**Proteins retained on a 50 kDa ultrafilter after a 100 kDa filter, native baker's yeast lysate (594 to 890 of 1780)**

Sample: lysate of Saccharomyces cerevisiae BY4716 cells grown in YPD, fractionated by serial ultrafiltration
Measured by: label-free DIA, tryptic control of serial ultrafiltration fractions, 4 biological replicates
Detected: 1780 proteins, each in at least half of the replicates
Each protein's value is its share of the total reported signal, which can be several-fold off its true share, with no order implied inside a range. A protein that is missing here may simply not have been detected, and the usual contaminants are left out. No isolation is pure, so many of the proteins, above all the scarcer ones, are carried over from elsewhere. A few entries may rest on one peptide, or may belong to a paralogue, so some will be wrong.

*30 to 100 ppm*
gene	accession	protein	known_location
AAP1	P37898	Alanine/arginine aminopeptidase	
ABF2	Q02486	ARS-binding factor 2, mitochondrial	mitochondrion and nucleus
ACS2	P52910	Acetyl-coenzyme A synthetase 2	cytoplasm and nucleus
ADE1	P27616	Phosphoribosylaminoimidazole-succinocarboxamide synthase	
ADE13	Q05911	Adenylosuccinate lyase	
ADE3	P07245	C-1-tetrahydrofolate synthase, cytoplasmic	cytoplasm and nucleus
ADE57	P07244	Bifunctional purine biosynthetic protein ADE5,7	cytoplasm
ADE6	P38972	Phosphoribosylformylglycinamidine synthase	cytoplasm
ADI1	Q03677	Acireductone dioxygenase	cytoplasm and nucleus
AGE2	P40529	ADP-ribosylation factor GTPase-activating protein effector protein 2	cytoplasm and Golgi
AIM2	P39721	Protein AIM2	cytoplasm
AKL1	P38080	Serine/threonine-protein kinase AKL1	
ALD4	P46367	Potassium-activated aldehyde dehydrogenase, mitochondrial	mitochondrion
AMD1	P15274	AMP deaminase	
ARA1	P38115	D-arabinose dehydrogenase [NAD(P)+] heavy chain	cytoplasm
ARE1	P25628	Sterol O-acyltransferase 1	endoplasmic reticulum
ARG4	P04076	Argininosuccinate lyase	
ARG7	Q04728	Arginine biosynthesis bifunctional protein ArgJ, mitochondrial	mitochondrion
ARP8	Q12386	Actin-like protein ARP8	nucleus and cytoplasm
ASF1	P32447	Histone chaperone ASF1	nucleus
ATP15	P21306	ATP synthase subunit epsilon, mitochondrial	mitochondrion
ATP16	Q12165	ATP synthase subunit delta, mitochondrial	mitochondrion
ATP5	P09457	ATP synthase subunit 5, mitochondrial	mitochondrion
BAT1	P38891	Branched-chain-amino-acid aminotransferase, mitochondrial	mitochondrion
BDF1	P35817	Bromodomain-containing factor 1	nucleus
BDH1	P39714	(R,R)-butanediol dehydrogenase	cytoplasm
BEM1	P29366	Bud emergence protein 1	cytoplasm and cytoskeleton
BNA5	Q05979	Kynureninase	cytoplasm and nucleus
BOL1	Q3E793	BolA-like protein 1	mitochondrion
BRO1	P48582	Vacuolar-sorting protein BRO1	cytoplasm and endosome
BUD14	P27637	Bud site selection protein 14	
BUD21	Q08492	U3 small nucleolar RNA-associated protein 16	nucleus and nucleolus
BUD27	P43573	Bud site selection protein 27	cytoplasm
BUD3	P25558	Bud site selection protein 3	
CAR1	P00812	Arginase	
CCP1	P00431	Cytochrome c peroxidase, mitochondrial	mitochondrion
CCT4	P39078	T-complex protein 1 subunit delta	cytoplasm
CDC3	P32457	Cell division control protein 3	membrane and bud neck
CDC31	P06704	Cell division control protein 31	nucleus and cytoplasm
CHC1	P22137	Clathrin heavy chain	cytoplasmic vesicle membrane and membrane
CHS5	Q12114	Chitin biosynthesis protein CHS5	Golgi
CNB1	P25296	Calcineurin subunit B	
COX17	Q12287	Cytochrome c oxidase copper chaperone	mitochondrion
CSL4	P53859	Exosome complex component CSL4	cytoplasm and nucleus
CTR9	P89105	RNA polymerase-associated protein CTR9	nucleus and nucleoplasm
CUB1	Q08977	Cu(2+) suppressing and bleomycin sensitive protein 1	cytoplasm and nucleus
CUP1-1/CUP1-2	P0CX80	Copper metallothionein 1-1	
CUS2	P53830	Cold sensitive U2 snRNA suppressor 2	
DAK1	P54838	Dihydroxyacetone kinase 1	
DCS1	Q06151	m7GpppX diphosphatase	cytoplasm and perinuclear region
DID4	P36108	DOA4-independent degradation protein 4	cytoplasm and endosome membrane
DLS1	P40366	Protein DLS1	nucleus
DOT5	P40553	Peroxiredoxin DOT5	nucleus and chromosome
DST1	P07273	Transcription elongation factor S-II	nucleus
DYS1	P38791	Deoxyhypusine synthase	
EBP2	P36049	rRNA-processing protein EBP2	nucleus and nucleolus
ECM29	P38737	Proteasome component ECM29	cytoplasm and nucleus
EFR3	Q03653	Protein EFR3	
ERB1	Q04660	Ribosome biogenesis protein ERB1	nucleus and nucleolus
ERG6	P25087	Sterol 24-C-methyltransferase ERG6	microsome and mitochondrion
ETT1	Q08421	Enhancer of translation termination 1	nucleus
FAP7	Q12055	Adenylate kinase isoenzyme 6 homolog FAP7	cytoplasm and nucleus
FHL1	P39521	Pre-rRNA-processing protein FHL1	nucleus
FMP46	P36141	Putative redox protein FMP46, mitochondrial	mitochondrion
FPR4	Q06205	FK506-binding protein 4	nucleus
FZF1	P32805	Zinc finger protein FZF1	nucleus
GCD11	P32481	Eukaryotic translation initiation factor 2 subunit gamma	cytoplasm and cytosol
GCV1	P48015	Aminomethyltransferase, mitochondrial	mitochondrion
GGA1	Q06336	ADP-ribosylation factor-binding protein GGA1	Golgi
GIM4	P40005	Prefoldin subunit 2	cytoplasm
GIP3	Q03016	GLC7-interacting protein 3	cytoplasm and endoplasmic reticulum
GLN4	P13188	Glutamine--tRNA ligase	
GNA1	P43577	Glucosamine 6-phosphate N-acetyltransferase	
GRE2	Q12068	NADPH-dependent methylglyoxal reductase GRE2	cytoplasm and nucleus
GRE3	P38715	NADPH-dependent aldose reductase GRE3	cytoplasm and nucleus
GRX5	Q02784	Monothiol glutaredoxin-5, mitochondrial	mitochondrion
GSP2	P32836	GTP-binding nuclear protein GSP2/CNR2	nucleus
HAA1	Q12753	Transcriptional activator HAA1	nucleus
HBT1	Q07653	Protein HBT1	cytoplasm
HER1	Q12276	HMG2-induced ER-remodeling protein 1	cytoplasm
HHO1	P53551	Histone H1	nucleus and chromosome
HIS5	P07172	Histidinol-phosphate aminotransferase	
HPR1	P17629	THO complex subunit HPR1	nucleus
HPT1	Q04178	Hypoxanthine-guanine phosphoribosyltransferase	cytoplasm and nucleus
HRB1	P38922	Serine/arginine (SR)-type shuttling mRNA binding protein HRB1	cytoplasm and nucleus
HRT1	Q08273	RING-box protein HRT1	cytoplasm and nucleus
HSC82	P15108	ATP-dependent molecular chaperone HSC82	cytoplasm and mitochondrion
HSP42	Q12329	Heat shock protein 42	
HUG1	Q6Q5K6	MEC1-mediated checkpoint protein HUG1	cytoplasm and nucleus
IAH1	P41734	Isoamyl acetate-hydrolyzing esterase	
IES2	P40154	Ino eighty subunit 2	nucleus
ILV3	P39522	Dihydroxy-acid dehydratase, mitochondrial	mitochondrion
INO80	P53115	Chromatin-remodeling ATPase INO80	nucleus
IST3	P40565	U2 snRNP component IST3	cytoplasm and nucleus
IVY1	Q04934	Protein IVY1	vacuole
KEL1	P38853	Kelch repeat-containing protein 1	
KGD2	P19262	Dihydrolipoyllysine-residue succinyltransferase component of 2-oxoglutarate dehydrogenase complex, mitochondrial	mitochondrion
KRE6	P32486	Beta-glucan synthesis-associated protein KRE6	Golgi
KTR1	P27810	Alpha-1,2 mannosyltransferase KTR1	Golgi
LAC1	P28496	Ceramide synthase LAC1	endoplasmic reticulum
LCL2	Q08045	Long chronological lifespan protein 2	
LEU2	P04173	3-isopropylmalate dehydrogenase	cytoplasm
LOC1	P43586	60S ribosomal subunit assembly/export protein LOC1	nucleus and nucleolus
LPD1	P09624	Dihydrolipoyl dehydrogenase, mitochondrial	mitochondrion
LSM3	P57743	LSM complex subunit LSM3	nucleus and nucleolus
LYS12	P40495	Homoisocitrate dehydrogenase, mitochondrial	mitochondrion
LYS20	P48570	Homocitrate synthase, cytosolic isozyme	cytoplasm
LYS9	P38999	Saccharopine dehydrogenase [NADP(+), L-glutamate-forming]	
MCA1	Q08601	Metacaspase-1	cytoplasm and nucleus
MCK1	P21965	Protein kinase MCK1	
MDY2	Q12285	Ubiquitin-like protein MDY2	cytoplasm and cytosol
MEH1	Q02205	Protein MEH1	vacuole
MES1	P00958	Methionine--tRNA ligase, cytoplasmic	cytoplasm
MHP1	P43638	MAP-homologous protein 1	cytoplasm and cytoskeleton
MIC26	P50087	MICOS subunit MIC26	mitochondrion
MIG1	P27705	Regulatory protein MIG1	nucleus
MIX17	Q03667	Mitochondrial intermembrane space cysteine motif-containing protein MIX17	mitochondrion
MIX23	P38162	Mitochondrial intermembrane space cysteine motif-containing protein MIX23	mitochondrion
MMS2	P53152	Ubiquitin-conjugating enzyme variant MMS2	
MOT1	P32333	TATA-binding protein-associated factor MOT1	mitochondrion and nucleus
MPP10	P47083	U3 small nucleolar RNA-associated protein MPP10	nucleus and nucleolus
MRH1	Q12117	Protein MRH1	cell membrane and mitochondrion
MSC3	Q05812	Meiotic sister-chromatid recombination protein 3	cell membrane
MTC1	P47018	Maintenance of telomere capping protein 1	cytoplasm and cytoplasmic vesicle
MYO5	Q04439	Myosin-5	cytoplasm and cytoskeleton
NAP1	P25293	Nucleosome assembly protein	cytoplasm and nucleus
NCL1	P38205	Multisite-specific tRNA:(cytosine-C(5))-methyltransferase	nucleus and nucleolus
NHA1	Q99271	Na(+)/H(+) antiporter	cell membrane
NIF3	P53081	NGG1-interacting factor 3	mitochondrion
NKP1	Q12493	Inner kinetochore subunit NKP1	nucleus and chromosome
NOC3	Q07896	Nucleolar complex-associated protein 3	nucleus and nucleolus
NOP1	P15646	rRNA 2'-O-methyltransferase fibrillarin	nucleus and nucleolus
NOP16	P40007	Nucleolar protein 16	nucleus and nucleolus
NPA3	P47122	GPN-loop GTPase 1	cytoplasm
NPL6	P32832	Chromatin structure-remodeling complex subunit RSC7	nucleus
NTH1	P32356	Cytosolic neutral trehalase	cytoplasm
NUP100	Q02629	Nucleoporin NUP100/NSP100	nucleus and nuclear pore complex
NUP57	P48837	Nucleoporin NUP57	nucleus and nuclear pore complex
OTU1	P43558	Ubiquitin thioesterase OTU1	cytoplasm and nucleus
PAC10	P48363	Prefoldin subunit 3	
PAM1	P37304	Protein PAM1	
PCL8	Q08966	PHO85 cyclin-8	cytoplasm and nucleus
PCS60	P38137	Oxalate--CoA ligase	peroxisome
PDA1	P16387	Pyruvate dehydrogenase E1 component subunit alpha, mitochondrial	mitochondrion
PDB1	P32473	Pyruvate dehydrogenase E1 component subunit beta, mitochondrial	mitochondrion
PEX30	Q06169	Peroxisomal membrane protein PEX30	peroxisome
PHO5	P00635	Repressible acid phosphatase	secreted
PHO84	P25297	Inorganic phosphate transporter PHO84	cell membrane and vacuole
PIL1	P53252	Sphingolipid long chain base-responsive protein PIL1	lipid droplet
PIM1	P36775	Lon protease homolog, mitochondrial	mitochondrion
PLB2	Q03674	Lysophospholipase 2	secreted and cell wall
PMT3	P47190	Dolichyl-phosphate-mannose--protein mannosyltransferase 3	endoplasmic reticulum
PMU1	P36069	Probable phosphoglycerate mutase PMU1	cytoplasm and nucleus
POB3	Q04636	FACT complex subunit POB3	nucleus and chromosome
POL1	P13382	DNA polymerase alpha catalytic subunit A	nucleus
POR1	P04840	Non-selective voltage-gated ion channel 1	mitochondrion
PRO1	P32264	Glutamate 5-kinase	cytoplasm
PRX1	P34227	Peroxiredoxin PRX1, mitochondrial	mitochondrion
PSH1	Q12161	RING finger protein PSH1	nucleus
PSP1	P50896	Protein PSP1	cytoplasm and mitochondrion
PTC3	P34221	Protein phosphatase 2C homolog 3	cytoplasm and nucleus
PUP2	P32379	Proteasome subunit alpha type-5	cytoplasm and nucleus
PXL1	P36166	Paxillin-like protein 1	
QCR2	P07257	Cytochrome b-c1 complex subunit 2, mitochondrial	mitochondrion
QCR6	P00127	Cytochrome b-c1 complex subunit 6, mitochondrial	mitochondrion
QRI1	P43123	UDP-N-acetylglucosamine pyrophosphorylase	cytoplasm
RAD5	P32849	DNA repair protein RAD5	cytoplasm and nucleus
RBK1	P25332	Ribokinase	cytoplasm and nucleus
REX2	P54964	Oligoribonuclease, mitochondrial	mitochondrion
RFA1	P22336	Replication factor A protein 1	nucleus
RFA3	P26755	Replication factor A protein 3	nucleus
RGA2	Q06407	Rho-type GTPase-activating protein 2	
RHO5	P53879	GTP-binding protein RHO5	membrane and mitochondrion
RIX1	P38883	Pre-rRNA-processing protein RIX1	nucleus
RLP7	P40693	Ribosome biogenesis protein RLP7	nucleus and nucleolus
RNA15	P25299	mRNA 3'-end-processing protein RNA15	nucleus
RNR3	P21672	Ribonucleoside-diphosphate reductase large chain 2	cytoplasm
RPL11A/RPL11B	P0C0W9	Large ribosomal subunit protein uL5A	cytoplasm and nucleus
RPL19A/RPL19B	P0CX82	Large ribosomal subunit protein eL19A	cytoplasm
RPL21A	Q02753	Large ribosomal subunit protein eL21A	cytoplasm
RPL23A/RPL23B	P0CX41	Large ribosomal subunit protein uL14A	cytoplasm
RPL25	P04456	Large ribosomal subunit protein uL23	cytoplasm
RPL26B	P53221	Large ribosomal subunit protein uL24B	cytoplasm
RPL28	P02406	Large ribosomal subunit protein uL15	cytoplasm
RPL34B	P40525	Large ribosomal subunit protein eL34B	cytoplasm
RPL4A	P10664	Large ribosomal subunit protein uL4A	cytoplasm and nucleus
RPL6B	P05739	Large ribosomal subunit protein eL6B	cytoplasm
RPN12	P32496	26S proteasome regulatory subunit RPN12	
RPN7	Q06103	26S proteasome regulatory subunit RPN7	nucleus
RPS0B	P46654	Small ribosomal subunit protein uS2B	cytoplasm
RPS11A/RPS11B	P0CX47	Small ribosomal subunit protein uS17A	cytoplasm
RPS16A/RPS16B	P0CX51	Small ribosomal subunit protein uS9A	cytoplasm
RPS1B	P23248	Small ribosomal subunit protein eS1B	cytoplasm
RPS28B	P0C0X0	Small ribosomal subunit protein eS28B	cytoplasm
RPS5	P26783	Small ribosomal subunit protein uS7	cytoplasm
RPS7A	P26786	Small ribosomal subunit protein eS7A	cytoplasm and nucleus
RPS9B	P05755	Small ribosomal subunit protein uS4B	cytoplasm and nucleus
RPT2	P40327	26S proteasome regulatory subunit 4 homolog	cytoplasm and nucleus
RPT6	Q01939	26S proteasome regulatory subunit 8 homolog	cytoplasm and nucleus
RRB1	Q04225	Ribosome assembly protein RRB1	nucleus
RRP14	P36080	Ribosomal RNA-processing protein 14	nucleus and nucleolus
RRP15	Q06511	Ribosomal RNA-processing protein 15	nucleus and nucleolus
RRP36	Q12481	rRNA biogenesis protein RRP36	nucleus and nucleolus
RSC3	Q06639	Chromatin structure-remodeling complex protein RSC3	nucleus
RTT102	P53330	Regulator of Ty1 transposition protein 102	nucleus
SAS10	Q12136	Something about silencing protein 10	nucleus and nucleolus
SBH1	P52870	Protein transport protein SBH1	endoplasmic reticulum
SDC1	Q03323	COMPASS component SDC1	nucleus
SDH7	Q04401	Succinate dehydrogenase assembly factor 3, mitochondrial	mitochondrion
SDH8	P38345	Succinate dehydrogenase assembly factor 4, mitochondrial	mitochondrion
SEC21	P32074	Coatomer subunit gamma	cytoplasm and Golgi
SEC4	P07560	Ras-related protein SEC4	cytoplasmic vesicle and secretory vesicle membrane
SEC65	P29478	Signal recognition particle subunit SEC65	cytoplasm
SEC9	P40357	Protein transport protein SEC9	
SEG1	Q04279	Eisosome protein SEG1	cell membrane
SEG2	P34250	Eisosome protein SEG2	cell membrane
SER33	P40510	D-3-phosphoglycerate dehydrogenase 2	
SFM1	Q12314	Protein arginine N-methyltransferase SFM1	cytoplasm
SIC1	P38634	Protein SIC1	cytoplasm and nucleus
SIS2	P36024	Phosphopantothenoylcysteine decarboxylase subunit SIS2	nucleus and cytoplasm
SIT4	P20604	Serine/threonine-protein phosphatase PP1-1	cytoplasm
SKG1	P36169	Suppressor of lethality of KEX2 GAS1 double null mutant protein 1	cell membrane and bud membrane
SLX9	P53251	Ribosome biogenesis protein SLX9	nucleus and nucleolus
SMI1	P32566	Cell wall assembly regulator SMI1	nucleus
SML1	Q04964	Ribonucleotide reductase inhibitor protein SML1	nucleus and cytoplasm
SMX2	P40204	Small nuclear ribonucleoprotein G	nucleus and cytoplasm
SMY2	P32909	Protein SMY2	cytoplasm
SOD2	P00447	Superoxide dismutase [Mn], mitochondrial	mitochondrion
SOK2	P53438	Protein SOK2	nucleus
SPC19	Q03954	DASH complex subunit SPC19	nucleus and cytoplasm
SPE3	Q12074	Spermidine synthase SPE3	
SPP41	P38904	Protein SPP41	nucleus
SPT4	P32914	Transcription elongation factor SPT4	nucleus and chromosome
SRV2	P17555	Adenylyl cyclase-associated protein	cytoplasm and cytoskeleton
STB3	Q12427	Protein STB3	cytoplasm
SWC5	P38326	SWR1-complex protein 5	nucleus
SYF2	P53277	Pre-mRNA-splicing factor SYF2	nucleus
SYH1	Q02875	SMY2 homolog 2	cytoplasm
TAF10	Q12030	SAGA complex/transcription factor TFIID complex subunit TAF10	nucleus
TAF12	Q03761	SAGA complex/transcription factor TFIID complex subunit TAF12	nucleus
TAF14	P35189	Transcription initiation factor TFIID subunit 14	nucleus
TAH1	P25638	TPR repeat-containing protein associated with Hsp90	cytoplasm and nucleus
TCB3	Q03640	Tricalbin-3	cell membrane and endoplasmic reticulum
TFA2	P36145	Transcription initiation factor IIE subunit beta	nucleus
TIM13	P53299	Mitochondrial import inner membrane translocase subunit TIM13	mitochondrion
TMA17	Q12513	Translation machinery-associated protein 17	cytoplasm and nucleus
TMA22	P47089	Translation machinery-associated protein 22	cytoplasm
TMA46	Q12000	Translation machinery-associated protein 46	cytoplasm
TMC1	Q08422	AN1-type zinc finger protein TMC1	nucleus
TOA1	P32773	Transcription initiation factor IIA large subunit	cytoplasm and nucleus
TOM40	P23644	Mitochondrial import receptor subunit TOM40	mitochondrion
TRM112	P53738	Multifunctional methyltransferase subunit TRM112	cytoplasm and nucleus
TRM5	P38793	tRNA (guanine(37)-N(1))-methyltransferase	mitochondrion and nucleus
TRP3	P00937	Multifunctional tryptophan biosynthesis protein	
TSR4	P25040	20S rRNA accumulation protein 4	cytoplasm
TUB2	P02557	Tubulin beta chain	cytoplasm and cytoskeleton
TUB3	P09734	Tubulin alpha-3 chain	cytoplasm and cytoskeleton
TWF1	P53250	Twinfilin-1	cytoplasm and cytoskeleton
TY1B-BL	Q12490	Transposon Ty1-BL Gag-Pol polyprotein	cytoplasm and nucleus
TY1B-H/TY1B-ER2/TY1B-LR1	O13535	Transposon Ty1-H Gag-Pol polyprotein	cytoplasm and nucleus
UBA1	P22515	Ubiquitin-activating enzyme E1 1	cytoplasm and nucleus
UBC1	P21734	Ubiquitin-conjugating enzyme E2 1	
UBC13	P52490	Ubiquitin-conjugating enzyme E2 13	
UBP3	Q01477	Ubiquitin carboxyl-terminal hydrolase 3	
UBX5	Q06682	UBX domain-containing protein 5	nucleus and cytoplasm
UFD1	P53044	Ubiquitin fusion degradation protein 1	
URE2	P23202	Transcriptional regulator URE2	cytoplasm
VAC7	P53950	Vacuolar segregation protein 7	vacuole
VMA5	P31412	V-type proton ATPase subunit C	vacuole
VPS38	Q05919	Vacuolar protein sorting-associated protein 38	Golgi and endosome membrane
VPS4	P52917	Vacuolar protein sorting-associated protein 4	endosome membrane
VPS5	Q92331	Vacuolar protein sorting-associated protein 5	cytoplasm and Golgi
VPS60	Q03390	Vacuolar protein-sorting-associated protein 60	endosome membrane and vacuole
VTI1	Q04338	t-SNARE VTI1	prevacuolar compartment membrane and Golgi
YAE1	P47118	Protein YAE1	cytoplasm and nucleus
YAP1802	P53309	Clathrin coat assembly protein AP180B	bud and bud neck
YBR053C	P38235	Uncharacterized protein YBR053C	
YBR056W	P38081	Uncharacterized glycosyl hydrolase YBR056W	mitochondrion
YBR062C	P38239	Uncharacterized RING finger protein YBR062C	
YDJ1	P25491	Mitochondrial protein import protein MAS5	cytoplasm and perinuclear region
YER010C	P40011	4-hydroxy-4-methyl-2-oxoglutarate aldolase	
YET1	P35723	Endoplasmic reticulum transmembrane protein 1	endoplasmic reticulum
YFR006W	P43590	Uncharacterized peptidase YFR006W	membrane
YGL039W	P53183	Putative uncharacterized oxidoreductase YGL039W	
YJR012C	P47087	Uncharacterized protein YJR012C	
YKT6	P36015	Synaptobrevin homolog YKT6	cell membrane
YMR090W	Q04304	UPF0659 protein YMR090W	cytoplasm
YMR099C	Q03161	Glucose-6-phosphate 1-epimerase	
YMR124W	P39523	Uncharacterized protein YMR124W	
YMR178W	Q03219	Uncharacterized protein YMR178W	
YNL108C	P53929	Uncharacterized protein YNL108C	
YNL247W	P53852	Cysteine--tRNA ligase	
YOS9	Q99220	Protein OS-9 homolog	endoplasmic reticulum
YPL225W	Q08971	Protein PBDC1 homolog	cytoplasm
YPR148C	Q06523	Uncharacterized protein YPR148C	cytoplasm
YPT52	P36018	GTP-binding protein YPT52	cell membrane and endoplasmic reticulum
YRA2	P36036	RNA annealing protein YRA2	nucleus